# AAC1 (ADP,ATP carrier protein 1) in Saccharomyces cerevisiae [P04710]

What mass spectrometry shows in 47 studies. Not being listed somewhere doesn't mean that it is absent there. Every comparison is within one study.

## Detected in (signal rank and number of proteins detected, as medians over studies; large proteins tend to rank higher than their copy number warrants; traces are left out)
meiotic cells; #300 of 2600 (1 study)
colonies; #830 of 2500 (1 study)
cultured cells; #1000 of 3400 (37 studies, middle half 370 to 1400)

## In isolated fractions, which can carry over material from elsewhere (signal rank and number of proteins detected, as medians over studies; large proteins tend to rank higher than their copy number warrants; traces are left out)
cultured cells, 3,000 g pellet; #21 of 3900 (1 study)
cultured cells, 1,000 g pellet; #33 of 3900 (1 study)
cultured cells, mitochondria; #70 of 2600 (5 studies, 37 to 180)
cultured cells, 6,000 g pellet; #130 of 4000 (1 study)
cultured cells, pellet fraction (high molecular weight complexes); #180 of 830 (1 study)
cultured cells, soluble fraction; #350 of 1800 (1 study)
cultured cells, nucleus; #510 of 3300 (1 study)
cultured cells, insoluble fraction; #560 of 3000 (2 studies, 230 to 890)

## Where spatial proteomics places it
mitochondrion; yeast cells

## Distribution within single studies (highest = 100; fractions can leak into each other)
fractions of cultured cells: 3,000 g pellet 100, 1,000 g pellet 92, 6,000 g pellet 27, 12,000 g pellet 1, down to 24,000 g pellet 1

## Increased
diploid SK1 budding yeast cells | 10 h vs 0 h in sporulation medium | 1.9x (n=3)
Saccharomyces cerevisiae BY4741 yeast cells | spe1 deletion vs wild type, both under 6 h nitrogen starvation | 14x (n=4)
Saccharomyces cerevisiae cells | ethanol vs glucose as carbon source, wild type | 13x (n=4)
whole cells of Saccharomyces cerevisiae strain BY4741 | oleate vs glucose as carbon source | 2.9x (n=4)

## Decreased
Saccharomyces cerevisiae P1 strain colonies grown 4 days on GMA medium | psr1 psr2 double deletion vs wild type | 1.7x (n=3)
Saccharomyces cerevisiae chemostat cultures at dilution rate 0.2 per hour | nitrogen limitation (C/N 50) vs carbon limitation | 1.5x (n=2)
Saccharomyces cerevisiae cells | 42 °C for 60 min vs 25 °C, wild type | 1.7x (n=3)
Saccharomyces cerevisiae cells | 42 °C for 60 min vs 25 °C, Hsf1-depleted Msn2/4-deleted cells | 1.6x (n=3)
Saccharomyces cerevisiae cells | 37 °C for 60 min vs 25 °C, Hsf1-depleted Msn2/4-deleted cells | 1.6x (n=3)
Saccharomyces cerevisiae anchor-away strain cells | 42 °C for 30 min vs 25 °C, Hsf1-depleted Msn2/4-deleted cells | 1.8x (n=3)
Saccharomyces cerevisiae cells | 2 h recovery vs YPE growth, wild type | 1.7x (n=3)
clarified lysate of Saccharomyces cerevisiae BY4742 cells from log-phase culture | desiccated and rehydrated soluble fraction vs total lysate | quantified only in total lysate (n=3)
whole-cell homogenate of Saccharomyces cerevisiae (strain SSY122) cells grown in SCD medium | 8 mM DTT (2 h) vs untreated | 1.5x (n=3)

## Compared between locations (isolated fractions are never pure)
high-speed sedimentation fractions of cross-linked lysate of Saccharomyces cerevisiae cells expressing Myc-tagged Tpk3 | pellet vs supernatant fraction, unstressed | 3x higher (n=3)